Dgkh, Diacylglycerol kinase, Rattus norvegicus [D3ZSZ6]

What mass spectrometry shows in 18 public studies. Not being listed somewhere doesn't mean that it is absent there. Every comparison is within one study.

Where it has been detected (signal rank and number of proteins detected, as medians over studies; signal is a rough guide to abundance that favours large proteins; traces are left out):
- frontal cortex [#1200 of 5800 (2 studies, 1100 to 1200)]
- NR8383 cells [#1400 of 6000 (1 study)]
- INS-1E cells [#2000 of 10000 (1 study)]
- hippocampus [#1600 of 5600 (5 studies, 1300 to 3800)]
- nucleus accumbens [#2000 of 5900 (2 studies, 2000 to 2100)]
- medial prefrontal cortex [#1900 of 4500 (1 study)]
- brain [#2600 of 6100 (2 studies, 2600 to 2700)]
- PC12 cells [#2200 of 3900 (1 study)]
- cerebellar white matter [#2400 of 4900 (1 study)]
- cultured neuronal cells [#3600 of 6300 (1 study)]
- trigeminal ganglion [#3300 of 4800 (1 study)]
- cerebellum molecular layer [#3400 of 5100 (1 study)]
- spinal cord [#4500 of 7100 (1 study)]

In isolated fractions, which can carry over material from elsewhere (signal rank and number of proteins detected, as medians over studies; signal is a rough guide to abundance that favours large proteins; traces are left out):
- INS-1E cells, cytoplasm [#970 of 6800 (1 study)]
- frontal cortex, synaptosomes [#1200 of 6700 (1 study)]
- INS-1E cells, membranes [#2600 of 9300 (1 study)]

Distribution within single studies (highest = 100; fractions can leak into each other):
- fractions of INS-1E cells: cytoplasm 100, whole 31, membranes 20, nucleus 11

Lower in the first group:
- hippocampus of 8.5-month-old male rats; NHE6 knockout vs wild type: 1.3x (n=7)

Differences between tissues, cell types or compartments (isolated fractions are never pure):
- Rattus norvegicus INS-1E cells; cytoplasm vs total lysate: 2.4x higher (n=3)
- Rattus norvegicus INS-1E cells; membrane fraction vs total lysate: 1.9x lower (n=3)
- Rattus norvegicus INS-1E cells; nucleus vs total lysate: 2.9x lower (n=3)

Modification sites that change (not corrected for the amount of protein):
- S53 phosphorylation (D3ZSZ6): differentiated rat L6 myotubes; thapsigargin vs untreated: 3.1x higher (n=4)